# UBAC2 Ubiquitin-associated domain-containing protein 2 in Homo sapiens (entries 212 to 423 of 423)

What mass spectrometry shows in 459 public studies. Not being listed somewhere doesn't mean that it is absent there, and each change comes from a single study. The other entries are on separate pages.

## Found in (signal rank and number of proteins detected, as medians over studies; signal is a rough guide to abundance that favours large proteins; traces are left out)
  transplanted colon organoids; rank 3900 of 6700 (1 study)
  liver spheroids; rank 3700 of 5900 (1 study)
  IMR-90 cells; rank 4200 of 7500 (1 study)
  kidney endothelial cells; rank 4400 of 8500 (1 study)
  synovial fibroblasts; rank 3700 of 6000 (1 study)
  U2OS cells; rank 4200 of 7600 (5 studies, 2700 to 5000)
  peripheral blood leukemia cells; rank 3600 of 5600 (2 studies, 3400 to 3900)
  HUVEC; rank 4500 of 8500 (3 studies, 3400 to 5200)
  cerebral organoids; rank 4200 of 7500 (3 studies, 3100 to 4400)
  colorectal cancer organoids; rank 3900 of 6300 (2 studies, 3600 to 4100)
  GP2d cells; rank 3800 of 6200 (1 study)
  CaOV3 cells; rank 3500 of 5000 (1 study)
  OE33 cells; rank 3600 of 5500 (1 study)
  lung endothelial cells; rank 4500 of 8500 (1 study)
  OVCAR-8 cells; rank 3900 of 6300 (2 studies, 3600 to 4200)
  LX-2 cells; rank 4200 of 7300 (2 studies, 4000 to 4400)
  medulloblastoma; rank 4300 of 7700 (2 studies, 4200 to 4500)
  pericytes (Homo sapiens with Severe acute respiratory syndrome coronavirus 2); rank 4000 of 6500 (1 study)
  cardiac endothelial cells; rank 4500 of 8400 (1 study)
  medulloblastoma tumor; rank 4500 of 8300 (1 study)
  cholangiocytes; rank 4300 of 7500 (1 study)
  K562 cells; rank 4300 of 7500 (9 studies, middle half 3600 to 4800)
  U1 cells (Homo sapiens with Human immunodeficiency virus 1); rank 4000 of 6400 (1 study)
  leukemic stem/progenitor cells; rank 4400 of 7800 (1 study)
  SNU-423 cells; rank 4100 of 6600 (1 study)
  MCF-7 cells; rank 4300 of 7300 (12 studies, middle half 3500 to 4500)
  liver metastasis; rank 4200 of 7000 (1 study)
  lung adenocarcinoma cells; rank 4200 of 7100 (2 studies, 3000 to 5500)
  OCI-AML3 cells; rank 3900 of 6000 (1 study)
  tumor; rank 4000 of 6200 (1 study)
  TEX cells; rank 4200 of 6800 (1 study)
  SU.86.86 cells; rank 4500 of 7900 (1 study)
  NCI-H1975 cells; rank 4500 of 7900 (1 study)
  TT cells; rank 4600 of 8100 (1 study)
  ARPE-19 cells; rank 4600 of 8300 (1 study)
  VCaP cells; rank 4300 of 7100 (1 study)
  SW1990 cells; rank 4300 of 7000 (1 study)
  HEK293 Flp-In cells; rank 4700 of 8400 (1 study)
  foreskin fibroblasts; rank 4900 of 9000 (1 study)
  H441 cells; rank 4500 of 7700 (2 studies, 4000 to 5100)
  prostate cancer organoids; rank 4300 of 7100 (1 study)
  liver sinusoidal endothelial cells; rank 4300 of 6800 (1 study)
  MFM223 and MDA-MB-231 cells; rank 4300 of 6900 (1 study)
  bone marrow mesenchymal stromal cells; rank 4000 of 5800 (1 study)
  embryoid bodies; rank 4400 of 7200 (1 study)
  Ishikawa cells; rank 4300 of 6800 (1 study)
  pleura; rank 3900 of 5500 (1 study)
  Kasumi-1 cells; rank 4000 of 5900 (1 study)
  HFFF2 cells (Homo sapiens with Human betaherpesvirus 5); rank 4300 of 6800 (1 study)
  NCI-H929 cells; rank 4800 of 8500 (1 study)
  monocyte-derived macrophages; rank 4000 of 5900 (3 studies, 3500 to 4100)
  mobilized peripheral blood CD34+ cells; rank 4800 of 8300 (1 study)
  lung; rank 5200 of 9800 (2 studies, 4700 to 5700)
  pancreatic neuroendocrine neoplasm; rank 4400 of 7000 (1 study)
  ME-1 cells; rank 4000 of 5800 (1 study)
  testis; rank 4000 of 5700 (1 study)
  Mast97 cells; rank 5000 of 8700 (1 study)
  MEG-01 cells; rank 4600 of 7400 (1 study)
  pancreas; rank 4200 of 6200 (1 study)
  H1299 cells; rank 4600 of 7500 (2 studies, 4000 to 5300)
  kidney tubulointerstitium; rank 4400 of 6800 (1 study)
  iPSC-derived astrocytes (Homo sapiens with JC polyomavirus); rank 4700 of 7600 (1 study)
  MOLT-4 cells; rank 4300 of 6100 (1 study)
  HFFF-TERT fibroblasts (Homo sapiens with Human betaherpesvirus 5); rank 4800 of 7800 (1 study)
  Huh7 cells (Homo sapiens with SARS coronavirus); rank 4400 of 6500 (1 study)
  Merkel cell carcinoma xenograft tumor (Homo sapiens with Mus musculus); rank 5600 of 11000 (1 study)
  cancer cell lines; rank 4500 of 6600 (1 study)
  PANC-1 cells; rank 4900 of 7800 (1 study)
  EBC-1 cells; rank 4700 of 7100 (1 study)
  valve interstitial cells; rank 4900 of 7600 (1 study)
  MEL202 R625G-DEG cells; rank 5000 of 7900 (1 study)
  KCNR cells; rank 5300 of 8700 (1 study)
  GAMG cells; rank 4700 of 7000 (2 studies, 4600 to 4900)
  iPSC-derived neuronal cells; rank 5000 of 7600 (1 study)
  mammary xenograft tumor (Homo sapiens with Mus musculus); rank 5200 of 8100 (1 study)
  ovarian tumor; rank 5200 of 8100 (2 studies, 4500 to 6000)
  head and neck squamous cell carcinoma tumor; rank 5600 of 9200 (1 study)
  microglia; rank 4900 of 7200 (1 study)
  articular chondrocytes; rank 5000 of 7200 (1 study)
  mesenchymal stem cells; rank 5100 of 7500 (1 study)
  1BR3-hTERT cells; rank 5100 of 7400 (1 study)
  BLM cells; rank 5300 of 7700 (1 study)
  PC-3 cells; rank 5200 of 7600 (3 studies, 4000 to 5400)
  RC-K8 cells; rank 5500 of 7800 (1 study)
  kidney tubular epithelial cells; rank 6100 of 9200 (1 study)
  MAST109 cells; rank 6100 of 8700 (1 study)

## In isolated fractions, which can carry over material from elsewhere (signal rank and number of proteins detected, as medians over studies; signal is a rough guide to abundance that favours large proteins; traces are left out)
  brain microvascular endothelial cells, extracellular vesicles; rank 84 of 2900 (1 study)
  HEK293T cells, REEP5-positive ER membrane vesicles; rank 280 of 3700 (1 study)
  HEK293 cells, polysome fractions 9-10; rank 480 of 2900 (1 study)
  HEK293T cells, microsomes; rank 1100 of 6400 (1 study)
  Caco-2 cells, membranes; rank 710 of 2600 (1 study)
  lung adenocarcinoma cell lines, membranes; rank 650 of 2200 (1 study)
  NB-EBC1 cells, plasma membrane; rank 1200 of 5000 (1 study)
  SHEP21N cells, membranes; rank 960 of 3200 (1 study)
  rhabdomyosarcoma cells, membranes; rank 1100 of 4500 (1 study)
  glioblastoma cells, mitochondria-associated membranes; rank 1500 of 7500 (1 study)
  HEK293 cells, mitochondria; rank 1600 of 7000 (2 studies, 1400 to 1800)
  IMR-5 cells, plasma membrane; rank 1300 of 4500 (1 study)
  neuroblastoma xenograft, plasma membrane; rank 1300 of 4300 (1 study)
  A549 cells, early endosomes (Homo sapiens with Influenza A virus); rank 1800 of 7400 (1 study)
  metastatic melanoma tissue, extracellular vesicles; rank 1700 of 6000 (1 study)

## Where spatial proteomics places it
  endoplasmic reticulum; Flp-In 293 cells, U2OS cells, liver, HEK293 cells, SGBS adipocytes, THP-1 cells, iNeurons, CFBE41o- cells, A549 cells

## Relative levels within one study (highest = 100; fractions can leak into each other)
  HCC1937 cells 100, SK-BR-3 cells 90, HCC1569 cells 84, BT-549 cells 84, down to LCC2 cells 51
  hepatocytes 100, hepatic stellate cells 89, Kupffer cells 18, liver sinusoidal endothelial cells 16
  MM6 cells 100, HL-60 cells 89, MM1 cells 86, Mono-Mac-6 cells 84, down to OCI-AML2 cells 17
  COG-LL-394h cells 100, COG-LL-402h cells 89, P30-OHKUBO cells 84, KARPAS-45 cells 83, down to TANOUE cells 31
  KYSE-270 cells 100, TT cells 89, SU.86.86 cells 81, COR-L24 cells 5
  induced pluripotent stem cells 100, iPSC-derived endothelial cells 30, HUVEC 18
  stromal vascular fraction 100, white adipose tissue 7, adipocytes 5
  SNU-387 cells 100, Hep3B cells 99, PLC/PRF/5 cells 96, HuH-6 cells 68, down to HLE cells 14
  LPS141 cells 100, A431 cells 51, SK-MEL-2 cells 40, MCF7 cells 35, down to BLM cells 17
  HPAC cells 100, SW1990 cells 31, Panc 10.05 cells 28, MIA PaCa-2 cells 18, down to PANC-1 cells 2
  SNU-387 cells 100, Hep3B cells 99, PLC/PRF/5 cells 96, Huh-6 cells 67, down to HLE cells 14
  NOMO-1 cells 100, MOLM-16 cells 48, K562 cells 45
  fractions of HEK293T cells: REEP5-positive ER membrane vesicles 100, microsomes 17, whole 6
  fractions of HEK293T cells: SEC61b-positive ER membrane vesicles 100, microsomes 56, whole 17
  fractions of MDA-MB-231 cells: large extracellular vesicles 100, small extracellular vesicles 28, motile vesicles 4, blebbisomes 3

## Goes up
  development group (neonates and infants) vs children and adults — brain microvessels isolated from post-mortem human cortex — 2.3x (n=10)
  HCMV infection (48 h) vs mock, in wild-type cells — human HFF-1 foreskin fibroblasts — 1.8x (n=4)
  HCMV infection (72 h) vs mock, in wild-type cells — human HFF-1 foreskin fibroblasts — 2x (n=4)
  HCMV infection (48 h) vs mock, in ZAP knockout cells — human HFF-1 foreskin fibroblasts — 1.9x (n=4)
  day 1 vs day 0 of neuronal differentiation — H9 human embryonic stem cells differentiating into induced neurons by NGN2 induction — 1.8x (n=2)
  day 2 vs day 0 of neuronal differentiation — H9 human embryonic stem cells differentiating into induced neurons by NGN2 induction — 1.8x (n=2)
  day 4 vs day 0 of neuronal differentiation — H9 human embryonic stem cells differentiating into induced neurons by NGN2 induction — 1.4x (n=2)
  day 6 vs day 0 of neuronal differentiation — H9 human embryonic stem cells differentiating into induced neurons by NGN2 induction — 1.5x (n=2)
  iPSC 201B7 vs parental dermal fibroblasts — human induced pluripotent stem cells 201B7 vs human dermal fibroblasts HDF1388 in culture — 1.5x (n=3)
  day 17 of differentiation vs day 0 — human induced pluripotent stem cells differentiated into keratinocytes in culture — 1.6x (n=5)
  day 4 of differentiation vs day 0 iPSCs — human Ff-I01 iPSCs differentiated into hepatocyte-like cells in 2D culture — 3.5x (n=2)
  day 7 of differentiation vs day 0 iPSCs — human Ff-I01 iPSCs differentiated into hepatocyte-like cells in 2D culture — 4.9x (n=3)
  day 9 of differentiation vs day 0 iPSCs — human Ff-I01 iPSCs differentiated into hepatocyte-like cells in 2D culture — 3.5x (n=3)
  day 11 of differentiation vs day 0 iPSCs — human Ff-I01 iPSCs differentiated into hepatocyte-like cells in 2D culture — 3.9x (n=3); this study has 3 more such comparisons
  hepatocellular carcinoma tumor vs adjacent non-tumor tissue — liver tissue from patients with hepatocellular carcinoma — 2x (n=124)
  tamoxifen-resistant (TAMR) vs parental, both serum-starved and unstimulated — human MCF7 breast cancer cells — 1.9x (n=3)
  tamoxifen-resistant (TAMR) cells with 4-hydroxytamoxifen vs parental cells in normal medium — human MCF7 breast cancer cells — 1.5x (n=3)
  long-term estrogen deprivation vs parental regular medium — human MCF7 breast cancer cells — 1.9x (n=3)
  EZH2 inhibitor vs DMSO — human OCI-Ly18 diffuse large B cell lymphoma cells — 3.3x (n=4)
  radioresistant OE33R vs parental radiosensitive OE33P — human OE33 oesophageal adenocarcinoma cells — 2.1x (n=4)
  BCL2 inhibitor (72 h) vs DMSO — human high-grade serous ovarian cancer cells — 2.9x (n=3)
  signet ring carcinoma cells vs non-cancerous epithelial cells — laser-microdissected cells from formalin-fixed prostate tissue of a patient with signet ring cell carcinoma — 2x (n=3)
  differentiation for 10 days vs undifferentiated, wild type — human SH-SY5Y neuroblastoma cells — 1.6x (n=3)
  MZ1-resistant vs parental — human SUM159 breast cancer cells — 1.9x (n=4)
  PMA-differentiated M0 macrophages vs undifferentiated THP-1 monocytes — PMA-differentiated human THP-1 macrophages vs human THP-1 cells — 1.6x (n=3)

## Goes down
  NS1 G184R vs NS1 G184 virus (dsRNA-binding mutant, F103/M106 background) — human A549 cells — quantified only in dsRBD mutant FM G184 (n=6)
  cortical organoids (IDMA medium) vs undifferentiated iPSCs — 10-week cortical organoids differentiated from human induced pluripotent stem cells vs human induced pluripotent stem cells (UCLiOO017-A-1 line) — 2.3x (n=3)
  MG132 vs DMSO in complete medium — human HEK293T cells — 2x (n=4)
  Zika virus infection vs mock, in empty-vector control cells — human Huh7.5 hepatoma cells transduced with lentivirus — quantified only in control mock (n=4)
  dengue virus 2 infection vs mock, in empty-vector control cells — human Huh7.5 hepatoma cells transduced with lentivirus — quantified only in control mock (n=5)
  Ngn2-induced neurons (18 days) vs hiPSCs — human hiPSC-derived Ngn2-induced neurons vs human hiPSCs — 2x (n=2)
  day 7 of neuronal induction vs undifferentiated iPSCs — human iPSC-derived cells carrying doxycycline-inducible NGN2, cultured feeder-free — 1.9x (n=3)
  day 14 of neuronal induction vs undifferentiated iPSCs — human iPSC-derived cells carrying doxycycline-inducible NGN2, cultured feeder-free — 1.8x (n=3)
  Crohn's disease vs healthy control — intestinal biopsies (ileum or colon) from newly diagnosed, treatment-naive patients and healthy controls — 2.1x (n=67)
  iPSC-derived endothelial cells (day 21) vs undifferentiated iPSCs — human iPSC-derived endothelial cells vs human induced pluripotent stem cells — 3.1x (n=3)
  passage 0 vs day 17 of differentiation — human induced pluripotent stem cells differentiated into keratinocytes in culture — 1.9x (n=5)
  day 7 of neuronal differentiation vs undifferentiated iPSCs — human KOLF2.1J iPSCs differentiated into neurons in culture — 1.7x (n=5)
  day 10 of neuronal differentiation vs undifferentiated iPSCs — human KOLF2.1J iPSCs differentiated into neurons in culture — 2.2x (n=5)
  day 14 of neuronal differentiation vs undifferentiated iPSCs — human KOLF2.1J iPSCs differentiated into neurons in culture — 2.6x (n=5)
  day 21 of neuronal differentiation vs undifferentiated iPSCs — human KOLF2.1J iPSCs differentiated into neurons in culture — 2.7x (n=5)
  day 28 of neuronal differentiation vs undifferentiated iPSCs — human KOLF2.1J iPSCs differentiated into neurons in culture — 3.1x (n=5)
  chronic BRAF-inhibitor resistant vs parental, both DMSO-treated — human K029A melanoma cells — 1.4x (n=3)
  CDS2 knockout vs control sgRNA — human K562 leukemia cells — 2.2x (n=4)
  pomalidomide (24 h) vs DMSO — human MM.1S multiple myeloma cells — 1.7x (n=2)
  palbociclib (24 h) vs DMSO — human MM.1S multiple myeloma cells — 1.4x (n=2)
  YKL-06-102 (24 h) vs DMSO — human MM.1S multiple myeloma cells — 1.7x (n=2)
  dexamethasone vs solvent control — human MM1.S multiple myeloma cells — 1.7x (n=4)
  CDS2 knockout vs control sgRNA — human NCI-H2030 lung cancer cells — 2.1x (n=4)
  doxycycline-induced CDS2 knockout vs DMSO vehicle — human OMM2.5 uveal melanoma cells expressing Cas9 with a doxycycline-inducible CDS2 sgRNA — 1.7x (n=3)
  5 uM brequinar (7 days) vs DMSO — human PaTu-8902 pancreatic cancer cells — 1.4x (n=3)
  CTCF degradation by IAA (24 h) vs untreated — human SEM B-cell acute lymphoblastic leukemia cells carrying an auxin-inducible degron on CTCF — 1.3x (n=3)
  CTCF degradation by IAA (48 h) vs untreated — human SEM B-cell acute lymphoblastic leukemia cells carrying an auxin-inducible degron on CTCF — 1.4x (n=3)
  10 µM TBBPA vs DMSO (8 days) — in vitro differentiated human SGBS adipocytes — 1.7x (n=4)
  CDS2 knockout vs control sgRNA — human SK-MEL-2 melanoma cells — 2.5x (n=4)

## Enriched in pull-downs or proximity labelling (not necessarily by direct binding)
  FLAG-PLIN5 pull-down vs FLAG-β-Gal pull-down — anti-FLAG pull-downs from human AC16 cardiomyocytes — quantified only in PLIN5 wt IP (n=3)
  FLAG-PLIN5(Δ461-463) pull-down vs FLAG-β-Gal pull-down — anti-FLAG pull-downs from human AC16 cardiomyocytes — quantified only in PLIN5 Δ461-463 IP (n=3)
  RP11-433J24.5 microprotein pull-down vs FLAG control — anti-FLAG pull-downs from human cells expressing FLAG-tagged constructs — quantified only in RP11-433J24.5 bait (n=3)
  NDUFA9 pull-down vs mitochondrial-targeted control, empty vector, DMSO — streptavidin pull-downs of mitochondrial fractions from human cultured cells expressing TurboID (BF) fusions — 2.4x (n=3)
  TXNDC15-GFP pull-down vs control IP — GFP pull-downs from human cultured epithelial cells — quantified only in TXNDC15-GFP IP (n=2)
  wild-type envelope pull-down vs control pull-down — anti-FLAG pull-downs from human HaCaT keratinocytes expressing FLAG-tagged dengue virus envelope protein — 3.3x (n=3)
  GFP-METTL9 pull-down vs GFP alone — GFP-Trap pull-downs from human HEK-293 T-REx Flp-In cells — quantified only in GFP-METTL9 (n=3)
  wild-type iRhom2-3xHA pull-down vs GFP control — anti-HA immunoprecipitates from human HEK293 cells stably expressing GFP or HA-tagged mouse iRhom2 — quantified only in wild-type iRhom2 (n=3)
  SLC6A8 wild-type pull-down vs GFP alone — Strep-Tactin pull-downs from human HEK293 Jump-In cells expressing Strep-HA tagged bait — quantified only in SLC6A8 WT (n=2)
  PKA C alpha W197R pull-down vs negative control — anti-FLAG pull-downs from human HEK293 cells — quantified only in PKA Ca W197R (n=2)
  ZDHHC20(Y181G) vs wild-type ZDHHC20, both labelled with 18-Bz probe — probe-labelled, click-enriched proteins from human HEK293T cells overexpressing ZDHHC20 — quantified only in Y181G mutant (n=4)
  GPER1-APEX2 proximity labelling vs APEX2-NES control — streptavidin pull-downs of biotinylated proteins from human HEK293T cells transiently expressing APEX2 fusion proteins — 2.5x (n=3)
  Flag-p62 pull-down vs empty vector pull-down — anti-Flag pull-downs from human HEK293T cells — quantified only in Flag-p62 (n=3)
  HA-tagged VCP pull-down vs empty-vector control pull-down, mock-infected — anti-HA pull-downs from human Huh7.5 hepatoma cells — quantified only in VCP mock (n=5)
  mEGFP-SEC22B pull-down vs mEGFP alone pull-down — GFP-Trap pull-downs from lentivirally transduced human HUVECs — quantified only in SEC22B-GFP (n=3)
  NEK5-BioID pull-down vs empty-vector BioID — streptavidin pull-downs of biotinylated proteins from human MCF-10A breast epithelial cells stably expressing BioID fusions — quantified only in NEK5-BioID (n=3)
  673A-Ald probe pull-down vs DMSO no-probe control — streptavidin pull-downs from human cells with doxycycline-induced NRAS Q61R expression after 14 days of senescence induction — quantified only in 673A-Ald probe (n=4)
  673A-MA probe pull-down vs DMSO no-probe control — streptavidin pull-downs from human cells with doxycycline-induced NRAS Q61R expression after 14 days of senescence induction — quantified only in 673A-MA probe (n=4)
  miniTurbo-mCherry-p62 proximity labelling vs mCherry-p62 without miniTurbo — streptavidin pull-downs of biotinylated proteins from human RPE1 cells stably expressing mCherry-p62 — 2x (n=4)
  probe 2 vs Navtemadlin alone without probe — streptavidin-enriched proteins from human SJSA-1 cells photo-crosslinked with clickable probes — quantified only in Probe 2 (n=4)
  OB-b3 probe vs parent compound OB-b alone — streptavidin-type (NeutrAvidin) enrichment of probe-labelled proteins from human SJSA-1 cells — quantified only in probe (n=4)
  probe PP-2 vs parent compound without probe — biotin-neutravidin enrichments of photo-crosslinked, clicked proteins from human SJSA-1 osteosarcoma cells — quantified only in probe (n=4)
  StcE E447D pull-down vs unenriched lysate — StcE E447D mucin pull-downs from human SK-BR-3 breast cancer cell lysate vs human SK-BR-3 breast cancer cell lysate — 75x (n=3)
  SLAP-Flag pull-down vs control pull-down — anti-Flag pull-downs from human SW620 colorectal cancer cells — 3.2x (n=3)
  NS4B BioID vs negative control — BioID proximity-labelled proteins from human T-REx HEK293 cells — 6.4x (n=4)

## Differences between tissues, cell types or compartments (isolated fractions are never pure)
  late vs early endosomes, infected without amphotericin B — Homo sapiens A549 cells — 1.6x lower (n=3)
  primary adipocytes vs stromal vascular fraction — Homo sapiens — 13x lower (n=7)
  membrane/organelle fraction vs cytosol, resting cells — Homo sapiens CD4+ T cells — 5.3x higher (n=3)
  foreskin fibroblasts vs H9 embryonic stem cells — Homo sapiens — 1.4x lower (n=3)
  microsomes vs cell lysate — human HEK293T cells expressing cleavable epitope-tagged REEP5 — 2.8x higher (n=3)
  microsomes vs cell lysate — human HEK293T cells expressing cleavable epitope-tagged SEC61b — 2.6x higher (n=3)
  HLE cells vs PH5CH hepatocytes — Homo sapiens — 2.5x lower (n=3)
  HUVECs vs iPSCs — Homo sapiens — 4.3x lower (n=3)
  hiPS cells vs HEK293 cells, both carrying inducible KRAB-dCas9 — Homo sapiens — 4.2x higher (n=3)
  KURAMOCHI vs OVSAHO cells — Homo sapiens — 1.6x lower (n=6)
  liver sinusoidal endothelial cells vs hepatocytes — Homo sapiens — 4.7x lower (n=3)
  MoVes vs small EVs — extracellular vesicles from human MDA-MB-231 breast cancer cells — 6.3x lower (n=3)
  nucleus vs cytosol — human neural stem cells — 1.7x higher (n=4)
  RS4;11 B-ALL cells vs EBV B lymphoblastoid cells — Homo sapiens cell surface — 4.3x higher (n=3)
  extruded nanovesicles vs whole cell lysate — Homo sapiens trophectoderm stem cells — quantified only in Extruded NVs (n=5)
  whole adipose tissue vs stromal vascular fraction — Homo sapiens — 8x lower (n=7)